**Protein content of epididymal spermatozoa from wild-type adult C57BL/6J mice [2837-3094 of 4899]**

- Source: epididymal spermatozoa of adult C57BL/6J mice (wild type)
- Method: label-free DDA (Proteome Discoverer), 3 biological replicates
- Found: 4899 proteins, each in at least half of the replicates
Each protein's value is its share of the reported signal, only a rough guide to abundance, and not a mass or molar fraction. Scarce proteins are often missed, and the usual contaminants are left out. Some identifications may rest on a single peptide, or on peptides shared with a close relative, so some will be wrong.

2837. Superkiller complex protein 8 (Skic8) [Q9ERF3] — 7.1 ppm
2838. Integrin alpha-2 (Itga2) [Q62469] — 7.1 ppm
2839. COP9 signalosome complex subunit 7b (Cops7b) [Q8BV13] — 7.1 ppm
2840. Derlin (Derl2) [Q3U957] — 7.1 ppm
2841. Reticulon 4 interacting protein 1 (Rtn4ip1) [A0A0R4J0S3] — 7.1 ppm
2842. TLC domain-containing protein 4 (Tlcd4) [Q8CGF5] — 7.1 ppm
2843. GH3 domain-containing protein (Ghdc) [Q99J23] — 7.1 ppm
2844. Cysteine-rich with EGF-like domains 1 (Creld1) [A0A9L6KDL3] — 7 ppm
2845. Cilia- and flagella-associated protein 54 (Cfap54) [Q8C6S9] — 7 ppm
2846. NFU1 iron-sulfur cluster scaffold homolog, mitochondrial (Nfu1) [Q9QZ23] — 7 ppm
2847. Dolichyl-diphosphooligosaccharide--protein glycosyltransferase subunit TUSC3 (Tusc3) [Q8BTV1] — 7 ppm
2848. Endoplasmic reticulum-Golgi intermediate compartment protein 2 (Ergic2) [Q9CR89] — 7 ppm
2849. 2',5'-phosphodiesterase 12 (Pde12) [Q3TIU4] — 7 ppm
2850. Rab GTPase-binding effector protein 1 (Rabep1) [O35551] — 7 ppm
2851. PDZ and LIM domain protein 5 (Pdlim5) [Q8CI51] — 6.9 ppm
2852. U1 small nuclear ribonucleoprotein A (Snrpa) [Q62189] — 6.9 ppm
2853. Cystatin-12 (Cst12) [Q9DAN8] — 6.9 ppm
2854. Mitochondrial calcium uniporter regulator 1 (Mcur1) [Q9CXD6] — 6.9 ppm
2855. Retinitis pigmentosa 1-like 1 protein (Rp1l1) [Q8CGM2] — 6.9 ppm
2856. Spermatogenesis-associated protein 45 (Spata45) [Q9CVW4] — 6.8 ppm
2857. Adrenodoxin, mitochondrial (Fdx1) [P46656] — 6.8 ppm
2858. 1-phosphatidylinositol 4,5-bisphosphate phosphodiesterase eta-1 (Plch1) [Q4KWH5] — 6.8 ppm
2859. Transcription factor BTF3 (Btf3) [Q64152] — 6.8 ppm
2860. Guanine nucleotide exchange factor MSS4 (Rabif) [Q91X96] — 6.8 ppm
2861. Tyrosine-protein kinase CSK (Csk) [P41241] — 6.8 ppm
2862. 6-phosphofructo-2-kinase/fructose-2,6-bisphosphatase 4 (Pfkfb4) [Q6DTY7] — 6.8 ppm
2863. Golgi SNAP receptor complex member 2 (Gosr2) [A2A9I0] — 6.8 ppm
2864. EGF-containing fibulin-like extracellular matrix protein 1 (Efemp1) [Q8BPB5] — 6.8 ppm
2865. Endosome/lysosome-associated apoptosis and autophagy regulator 1 (Elapor1) [A2AFS3] — 6.8 ppm
2866. Charged multivesicular body protein 3 (Chmp3) [Q9CQ10] — 6.8 ppm
2867. Solute carrier family 35 member F2 (Slc35f2) [Q7TML3] — 6.8 ppm
2868. DmX-like protein 2 (Dmxl2) [Q8BPN8] — 6.7 ppm
2869. Deoxyribonuclease-1-like 2 (Dnase1l2) [Q9D1G0] — 6.7 ppm
2870. Hemicentin 2 (Hmcn2) [A0A2I3BRN3] — 6.7 ppm
2871. Laminin B1 (Lamb1) [E9QN70] — 6.7 ppm
2872. Trans-L-3-hydroxyproline dehydratase (L3hypdh) [Q9CXA2] — 6.7 ppm
2873. Hematopoietic progenitor cell antigen CD34 (Cd34) [Q64314] — 6.7 ppm
2874. 5'-deoxynucleotidase HDDC2 (Hddc2) [Q3SXD3] — 6.7 ppm
2875. ADP-ribosylhydrolase ARH1 (Adprh) [P54923] — 6.7 ppm
2876. Fermitin family homolog 2 (Fermt2) [Q8CIB5] — 6.7 ppm
2877. Coiled-coil domain containing 33 (Ccdc33) [A0A0R4J0H2] — 6.7 ppm
2878. Sorbin and SH3 domain-containing protein 2 (Sorbs2) [Q3UTJ2] — 6.6 ppm
2879. Cyclic nucleotide-binding domain-containing protein (A0AAQ4VMQ6) — 6.6 ppm
2880. Derlin-1 (Derl1) [Q99J56] — 6.6 ppm
2881. Spectrin repeat containing, nuclear envelope 1 (Syne1) [A0A1L1STC6] — 6.6 ppm
2882. PR domain containing 11 (Prdm11) [A0A5F8MPE3] — 6.6 ppm
2883. Cilia and flagella associated protein 99 (Cfap99) [A0A140LIX9] — 6.6 ppm
2884. Coiled-coil domain-containing protein 38 (Ccdc38) [Q8CDN8] — 6.6 ppm
2885. Serine/threonine-protein kinase OSR1 (Oxsr1) [Q6P9R2] — 6.6 ppm
2886. Caveolae-associated protein 2 (Cavin2) [Q63918] — 6.6 ppm
2887. RNA helicase (Dhx15) [Q497W9] — 6.6 ppm
2888. Zyxin (Zyx) [Q62523] — 6.6 ppm
2889. Plastin-1 (Pls1) [Q3V0K9] — 6.6 ppm
2890. Heme-binding protein 2 (Hebp2) [Q9WU63] — 6.6 ppm
2891. PRA1 family protein (Rabac1) [A0A0U1RPM3] — 6.6 ppm
2892. 26S proteasome non-ATPase regulatory subunit 10 (Psmd10) [Q9Z2X2] — 6.6 ppm
2893. Probable ATP-dependent RNA helicase DDX6 (Ddx6) [P54823] — 6.6 ppm
2894. Threonylcarbamoyl-AMP synthase (Yrdc) [Q3U5F4] — 6.6 ppm
2895. Septin (Septin8) [B7ZC46] — 6.6 ppm
2896. Leucine-rich repeat flightless-interacting protein 1 (Lrrfip1) [Q3UZ39] — 6.5 ppm
2897. Glycolipid transfer protein (Gltp) [Q9JL62] — 6.5 ppm
2898. Transmembrane channel-like protein 7 (Tmc7) [Q8C428] — 6.5 ppm
2899. Putative aspartate aminotransferase, cytoplasmic 2 (Got1l1) [Q7TSV6] — 6.5 ppm
2900. Mitochondrial glutamate carrier 1 (Slc25a22) [E9PY45] — 6.5 ppm
2901. Adipocyte-related X-chromosome expressed sequence 2 (Arxes2) [C0HK80] — 6.5 ppm
2902. Ataxin-10 (Atxn10) [P28658] — 6.5 ppm
2903. Elongation factor-like GTPase 1 (Efl1) [Q8C0D5] — 6.5 ppm
2904. Glutaredoxin 5 (Glrx5) [A0A1Y7VN70] — 6.5 ppm
2905. Solute carrier family 52, riboflavin transporter, member 3 (Slc52a3) [Q9D6X5] — 6.5 ppm
2906. Coiled-coil domain containing 116 (Ccdc116) [A0A338P7I8] — 6.4 ppm
2907. non-specific serine/threonine protein kinase (Rps6ka3) [B1AXN9] — 6.4 ppm
2908. 6-pyruvoyl tetrahydrobiopterin synthase (Pts) [Q9R1Z7] — 6.4 ppm
2909. NADH-ubiquinone oxidoreductase chain 5 (Mtnd5) [P03921] — 6.4 ppm
2910. Protein CREG1 (Creg1) [O88668] — 6.4 ppm
2911. Homeobox protein aristaless-like 3 (Alx3) [O70137] — 6.4 ppm
2912. Protein DDI1 homolog 2 (Ddi2) [A2ADY9] — 6.4 ppm
2913. Trafficking protein particle complex subunit 4 (Trappc4) [Q9ES56] — 6.4 ppm
2914. Coiled-coil domain-containing protein 91 (Ccdc91) [Q9D8L5] — 6.4 ppm
2915. Spectrin beta chain (Sptbn2) [Q68FG2] — 6.4 ppm
2916. Prostate and testis expressed 1 (Pate1) [E9Q658] — 6.4 ppm
2917. peptidylprolyl isomerase (Fkbp15) [Q80YW6] — 6.4 ppm
2918. AP-1 complex subunit sigma-1A (Ap1s1) [P61967] — 6.4 ppm
2919. RNA-binding protein 8A (Rbm8a) [A0A0G2JFX7] — 6.3 ppm
2920. Plasma serine protease inhibitor (Serpina5) [P70458] — 6.3 ppm
2921. Immediate early response 3-interacting protein 1 (Ier3ip1) [Q9CR20] — 6.3 ppm
2922. Vacuolar protein-sorting-associated protein 25 (Vps25) [Q9CQ80] — 6.3 ppm
2923. Lysosomal acid phosphatase (Acp2) [A0A5F8MPS7] — 6.3 ppm
2924. Lipid scramblase CLPTM1L (Clptm1l) [Q8BXA5] — 6.3 ppm
2925. Glycosyltransferase 1 domain-containing protein 1 (Glt1d1) [A4FUP9] — 6.3 ppm
2926. Ras-related protein Rab-35 (Rab35) [Q6PHN9] — 6.3 ppm
2927. Rho-related GTP-binding protein RhoC (Rhoc) [Q62159] — 6.3 ppm
2928. E3 ubiquitin-protein ligase DCST1 (Dcst1) [Q059Y8] — 6.3 ppm
2929. Peroxisomal N(1)-acetyl-spermine/spermidine oxidase (Paox) [Q8C0L6] — 6.3 ppm
2930. Cytochrome P450 20A1 (Cyp20a1) [Q8BKE6] — 6.3 ppm
2931. SPRY domain-containing protein 4 (Spryd4) [Q91WK1] — 6.3 ppm
2932. Probable aminopeptidase NPEPL1 (Npepl1) [Q6NSR8] — 6.3 ppm
2933. Coronin (Coro2a) [B1AVH5] — 6.2 ppm
2934. Presenilin-associated rhomboid-like protein, mitochondrial (Parl) [A0A338P6U4] — 6.2 ppm
2935. Importin-7 (Ipo7) [Q9EPL8] — 6.2 ppm
2936. UPF0598 protein C8orf82 homolog (Q8VE95) — 6.2 ppm
2937. Transmembrane BAX inhibitor motif containing 7 (Tmbim7) [Q9D592] — 6.2 ppm
2938. Guanylate-binding protein 8 (Gbp8) [Q2V6D6] — 6.2 ppm
2939. Small ribosomal subunit protein eS26 (Rps26) [P62855] — 6.2 ppm
2940. Serine hydrolase-like protein (Serhl) [Q9EPB5] — 6.2 ppm
2941. Myosin-14 (Myh14) [Q6URW6] — 6.2 ppm
2942. Probable cytosolic iron-sulfur protein assembly protein CIAO1 (Ciao1) [Q99KN2] — 6.2 ppm
2943. Eukaryotic initiation factor 4A-III (Eif4a3) [Q91VC3] — 6.2 ppm
2944. Putative helicase MOV-10 (Mov10) [P23249] — 6.2 ppm
2945. Structural maintenance of chromosomes protein 1B (Smc1b) [Q920F6] — 6.2 ppm
2946. Mitochondrial protein C2orf69 homolog (Q9D9H8) — 6.2 ppm
2947. Solute carrier family 12, member 2 (Slc12a2) [E9QM38] — 6.2 ppm
2948. Protein Niban 2 (Niban2) [Q8R1F1] — 6.2 ppm
2949. Thyroid hormone receptor-associated protein 3 (Thrap3) [Q569Z6] — 6.2 ppm
2950. Erlin-1 (Erlin1) [Q91X78] — 6.1 ppm
2951. SWI/SNF related, matrix associated, actin dependent regulator of chromatin, subfamily c, member 2 (Smarcc2) [Q3UID0] — 6.1 ppm
2952. Serine protease 38 (Prss38) [Q3UKY7] — 6.1 ppm
2953. Copine-1 (Cpne1) [Q8C166] — 6.1 ppm
2954. RNA polymerase II-associated protein 1 (Rpap1) [Q80TE0] — 6.1 ppm
2955. ELAV-like protein 1 (Elavl1) [P70372] — 6.1 ppm
2956. Apoptotic chromatin condensation inducer in the nucleus (Acin1) [Q9JIX8] — 6.1 ppm
2957. Probable proton-coupled zinc antiporter SLC30A3 (Slc30a3) [S4R169] — 6.1 ppm
2958. Glutathione S-transferase theta-1 (Gstt1) [Q64471] — 6.1 ppm
2959. Kinectin 1 (Ktn1) [A0A087WPW5] — 6.1 ppm
2960. Conserved oligomeric Golgi complex subunit 3 (Cog3) [E9QL65] — 6.1 ppm
2961. Protein OS-9 (Os9) [Q8K2C7] — 6.1 ppm
2962. Predicted gene, 36864 (Gm36864) [A0A1Y7VJE6] — 6.1 ppm
2963. Ankyrin repeat and MYND domain containing 1 (Ankmy1) [E9PUG3] — 6.1 ppm
2964. Signal recognition particle 9 kDa protein (Srp9) [P49962] — 6 ppm
2965. Galactokinase (Galk1) [Q9R0N0] — 6 ppm
2966. Cbx3 protein (Cbx3) [Q9DCC5] — 6 ppm
2967. Uncharacterized protein CXorf65 homolog (Gm614) [Q3V2K1] — 6 ppm
2968. Aldehyde dehydrogenase family 3 member B2 (Aldh3b2) [E9Q3E1] — 6 ppm
2969. Proenkephalin-A (Penk) [P22005] — 6 ppm
2970. Beta-gamma crystallin domain containing 3 (Crybg3) [A0A338P6N4] — 6 ppm
2971. SH3-domain binding protein 1 (Sh3bp1) [A2A5V2] — 6 ppm
2972. NOP58 ribonucleoprotein (Nop58) [A0A0A0MQ76] — 6 ppm
2973. Proteasome subunit beta type-9 (Psmb9) [P28076] — 6 ppm
2974. AarF domain containing kinase 5 (Adck5) [E0CXW2] — 5.9 ppm
2975. HECT and RLD domain containing E3 ubiquitin protein ligase family member 1 (Herc1) [E9PZP8] — 5.9 ppm
2976. Sperm-associated antigen 11B (Spag11b) [Q3UW43] — 5.9 ppm
2977. Di-N-acetylchitobiase (Ctbs) [Q8R242] — 5.9 ppm
2978. Protein YIF1B (Yif1b) [Q9CX30] — 5.9 ppm
2979. Protein piccolo (Pclo) [Q9QYX7] — 5.9 ppm
2980. Trafficking protein particle complex subunit 13 (Trappc13) [Q3TIR1] — 5.9 ppm
2981. Uroporphyrinogen decarboxylase (Urod) [P70697] — 5.9 ppm
2982. 5-formyltetrahydrofolate cyclo-ligase (Mthfsl) [L7N466] — 5.9 ppm
2983. Malonyl-CoA-acyl carrier protein transacylase, mitochondrial (Mcat) [Q8R3F5] — 5.9 ppm
2984. Zinc finger protein ZPR1 (Zpr1) [Q62384] — 5.9 ppm
2985. Transmembrane phosphatase with tensin homology (Tpte) [G5E8H5] — 5.9 ppm
2986. Synaptic vesicle 2-related protein (Svop) [Q8BFT9] — 5.9 ppm
2987. O(6)-methylguanine-induced apoptosis 2 (Stpg1) [Q9D2F5] — 5.9 ppm
2988. Cytochrome b-c1 complex subunit 10 (Uqcr11) [Q9CPX8] — 5.9 ppm
2989. Probable proline--tRNA ligase, mitochondrial (Pars2) [Q8CFI5] — 5.8 ppm
2990. tRNA (guanine(6)-N(2))-methyltransferase THUMP3 (Thumpd3) [P97770] — 5.8 ppm
2991. AHNAK nucleoprotein 2 (Ahnak2) [A0A7N9VR94] — 5.8 ppm
2992. Pleckstrin homology domain-containing family H member 2 (Plekhh2) [Q8C115] — 5.8 ppm
2993. Signal transducing adapter molecule 2 (Stam2) [O88811] — 5.8 ppm
2994. Sec1 family domain-containing protein 2 (Scfd2) [Q8BTY8] — 5.8 ppm
2995. Adipocyte enhancer-binding protein 1 (Aebp1) [Q640N1] — 5.8 ppm
2996. AH receptor-interacting protein (Aip) [O08915] — 5.8 ppm
2997. (E3-independent) E2 ubiquitin-conjugating enzyme UBE2O (Ube2o) [Q6ZPJ3] — 5.8 ppm
2998. Potassium channel tetramerisation domain containing 12 (Kctd12) [A0A0R4J2B2] — 5.8 ppm
2999. Eukaryotic translation initiation factor 4 gamma, 3 (Eif4g3) [A0AAA9WW03] — 5.8 ppm
3000. Golgi-specific brefeldin A-resistance guanine nucleotide exchange factor 1 (Gbf1) [Q6DFZ1] — 5.8 ppm
3001. Histone H2AX (H2ax) [P27661] — 5.8 ppm
3002. PCNA-interacting partner (Parpbp) [A0A0R4J0G5] — 5.7 ppm
3003. Vacuolar protein sorting-associated protein 51 homolog (Vps51) [Q3UVL4] — 5.7 ppm
3004. Beta-defensin 19 (Defb19) [Q8K3I8] — 5.7 ppm
3005. Activating signal cointegrator 1 complex subunit 3 (Ascc3) [E9PZJ8] — 5.7 ppm
3006. Stanniocalcin-1 (Stc1) [O55183] — 5.7 ppm
3007. WD repeat-containing protein 26 (Wdr26) [E0CYH4] — 5.7 ppm
3008. N-alpha-acetyltransferase 25, NatB auxiliary subunit (Naa25) [Q8BWZ3] — 5.7 ppm
3009. Presenilin-1 (Psen1) [P49769] — 5.7 ppm
3010. MMS19 nucleotide excision repair protein homolog (Mms19) [Q9D071] — 5.7 ppm
3011. Spermatogenesis-associated protein 4 (Spata4) [Q8K3V1] — 5.7 ppm
3012. Multifunctional methyltransferase subunit TRM112-like protein (Trmt112) [Q9DCG9] — 5.7 ppm
3013. ADP-ribosylation factor-like protein 1 (Arl1) [P61211] — 5.7 ppm
3014. Heparan-alpha-glucosaminide N-acetyltransferase (Hgsnat) [Q3UDW8] — 5.6 ppm
3015. Glycogen debranching enzyme (Agl) [A0A0G2JGI9] — 5.6 ppm
3016. Eukaryotic translation initiation factor 3 subunit M (Eif3m) [Q99JX4] — 5.6 ppm
3017. E3 SUMO-protein ligase RanBP2 (Ranbp2) [Q9ERU9] — 5.6 ppm
3018. Kinesin heavy chain isoform 5C (Kif5c) [P28738] — 5.6 ppm
3019. NHP2-like protein 1 (Snu13) [Q9D0T1] — 5.6 ppm
3020. Globin d1 (Hbq1b) [Q3U0A6] — 5.6 ppm
3021. Phosphopentomutase (Pgm2) [Q7TSV4] — 5.6 ppm
3022. Complement C3b/C4b receptor 1 like (Cr1l) [A0A0A6YY75] — 5.6 ppm
3023. AP-3 complex subunit beta-1 (Ap3b1) [Q9Z1T1] — 5.6 ppm
3024. Phosphoribosylformylglycinamidine synthase (Pfas) [Q5SUR0] — 5.6 ppm
3025. Octanoyl-[acyl-carrier-protein]:protein N-octanoyltransferase LIPT2, mitochondrial (Lipt2) [Q9D009] — 5.6 ppm
3026. Twinfilin-2 (Twf2) [Q9Z0P5] — 5.6 ppm
3027. Ras-related protein Rab-21 (Rab21) [P35282] — 5.5 ppm
3028. Nuclear pore complex protein Nup50 (Nup50) [Q9JIH2] — 5.5 ppm
3029. THO complex subunit 4 (Alyref) [O08583] — 5.5 ppm
3030. Trans-1,2-dihydrobenzene-1,2-diol dehydrogenase (Dhdh) [Q9DBB8] — 5.5 ppm
3031. Protein DEK (Dek) [Q7TNV0] — 5.5 ppm
3032. Transmembrane protein 230 (Tmem230) [Q8CIB6] — 5.5 ppm
3033. Armadillo repeat-containing protein 8 (Armc8) [G3X920] — 5.5 ppm
3034. RAB3 GTPase activating protein subunit 2 (Rab3gap2) [A0A0A6YWM5] — 5.5 ppm
3035. Proteasome subunit beta type-10 (Psmb10) [O35955] — 5.5 ppm
3036. Microtubule-associated protein 1 light chain 3 alpha (Map1lc3a) [Q91VR7] — 5.5 ppm
3037. Zinc finger protein 185 (Zfp185) [G5E8W8] — 5.5 ppm
3038. GRIP1 associated protein 1 (Gripap1) [A2AEW9] — 5.5 ppm
3039. AP-2 complex subunit sigma (Ap2s1) [P62743] — 5.5 ppm
3040. Non-POU domain-containing octamer-binding protein (Nono) [Q99K48] — 5.4 ppm
3041. Beta-defensin 33 (Defb33) [Q30KN3] — 5.4 ppm
3042. N-fatty-acyl-amino acid synthase/hydrolase PM20D1 (Pm20d1) [Q8C165] — 5.4 ppm
3043. Antiviral innate immune response receptor RIG-I (Rigi) [Q6Q899] — 5.4 ppm
3044. Plasma membrane calcium-transporting ATPase 1 (Atp2b1) [G5E829] — 5.4 ppm
3045. Family with sequence similarity 98, member C (Fam98c) [E9PYD1] — 5.4 ppm
3046. Coronin-7 (Coro7) [Q9D2V7] — 5.4 ppm
3047. Deubiquitinase OTUD6B (Otud6b) [Q8K2H2] — 5.4 ppm
3048. Eukaryotic translation initiation factor 1 (Eif1) [P48024] — 5.4 ppm
3049. Pre-mRNA-processing factor 19 (Prpf19) [Q99KP6] — 5.4 ppm
3050. Glycine N-methyltransferase (Gnmt) [Q9QXF8] — 5.4 ppm
3051. Cytochrome b-245 chaperone 1 (Cybc1) [Q3TYS2] — 5.4 ppm
3052. cAMP-regulated phosphoprotein 19 (Arpp19) [P56212] — 5.4 ppm
3053. Epsin-2 (Epn2) [Q8CHU3] — 5.4 ppm
3054. RIKEN cDNA 1700018B08 gene (1700018B08Rik) [Q9DA83] — 5.3 ppm
3055. Developmentally-regulated GTP-binding protein 2 (Drg2) [Q9QXB9] — 5.3 ppm
3056. Protein HGH1 homolog (Hgh1) [Q8C3I8] — 5.3 ppm
3057. Ras GTPase-activating protein-binding protein 2 (G3bp2) [P97379] — 5.3 ppm
3058. Retinitis pigmentosa GTPase regulator (Rpgr) [Q8CDM3] — 5.3 ppm
3059. Cytochrome b (Mt-Cyb) [P00158] — 5.3 ppm
3060. Gamma-interferon-inducible lysosomal thiol reductase (Ifi30) [Q9ESY9] — 5.3 ppm
3061. 5-phosphohydroxy-L-lysine phospho-lyase (Phykpl) [Q8R1K4] — 5.3 ppm
3062. SRSF protein kinase 1 (Srpk1) [O70551] — 5.3 ppm
3063. Inter alpha-trypsin inhibitor, heavy chain 4 (Itih4) [E9PVD2] — 5.3 ppm
3064. Isocitrate dehydrogenase [NAD] subunit gamma 1, mitochondrial (Idh3g) [P70404] — 5.3 ppm
3065. Uncharacterized protein FAM241A (Fam241a) [Q9CZL2] — 5.3 ppm
3066. ADP-ribosylation factor interacting protein 2 (Arfip2) [A0A1B0GSM3] — 5.3 ppm
3067. Hydroxymethylglutaryl-CoA synthase, cytoplasmic (Hmgcs1) [Q8JZK9] — 5.3 ppm
3068. Sentrin-specific protease 8 (Senp8) [Q9D2Z4] — 5.3 ppm
3069. Glycosyltransferase 8 domain-containing protein 1 (Glt8d1) [Q6NSU3] — 5.3 ppm
3070. Procollagen galactosyltransferase 1 (Colgalt1) [Q8K297] — 5.3 ppm
3071. VIP36-like protein (Lman2l) [P59481] — 5.3 ppm
3072. DNA ligase 4 (Lig4) [Q8BTF7] — 5.3 ppm
3073. Microtubule nucleation factor SSNA1 (Ssna1) [Q9JJ94] — 5.3 ppm
3074. Protein unc-13 homolog C (Unc13c) [Q8K0T7] — 5.2 ppm
3075. Ankyrin repeat domain 45 (Ankrd45) [G3X9E0] — 5.2 ppm
3076. Protein-arginine deiminase type-4 (Padi4) [Q9Z183] — 5.2 ppm
3077. Protein ABHD13 (Abhd13) [Q80UX8] — 5.2 ppm
3078. NmrA-like family domain-containing protein 1 (Nmral1) [D3YU12] — 5.2 ppm
3079. Spermatogenesis-associated protein 17 (Spata17) [Q9D552] — 5.2 ppm
3080. Non-homologous end-joining factor 1 (Nhej1) [Q3KNJ2] — 5.2 ppm
3081. Ceramide synthase 2 (Cers2) [Q924Z4] — 5.2 ppm
3082. Peroxisomal 2,4-dienoyl-CoA reductase [(3E)-enoyl-CoA-producing] (Decr2) [A0A494B909] — 5.2 ppm
3083. RNA-binding protein with serine-rich domain 1 (Rnps1) [Q99M28] — 5.2 ppm
3084. RUS family member 1 (Rusf1) [A0A0R4J0B5] — 5.2 ppm
3085. Trimeric intracellular cation channel type B (Tmem38b) [Q9DAV9] — 5.2 ppm
3086. PDZ and LIM domain protein 3 (Pdlim3) [O70209] — 5.2 ppm
3087. DnaJ homolog subfamily B member 2 (Dnajb2) [Q9QYI5] — 5.2 ppm
3088. Clathrin light chain B (Cltb) [Q6IRU5] — 5.1 ppm
3089. LIM domain and actin-binding protein 1 (Lima1) [Q9ERG0] — 5.1 ppm
3090. Abl interactor 1 (Abi1) [Q8CBW3] — 5.1 ppm
3091. ATP-dependent RNA helicase DDX19A (Ddx19a) [Q61655] — 5.1 ppm
3092. Dual specificity protein phosphatase (Dusp3) [B1AQF4] — 5.1 ppm
3093. Peroxisomal membrane protein PEX14 (Pex14) [Q9R0A0] — 5.1 ppm
3094. Tensin 1 (Tns1) [A0A087WQ94] — 5.1 ppm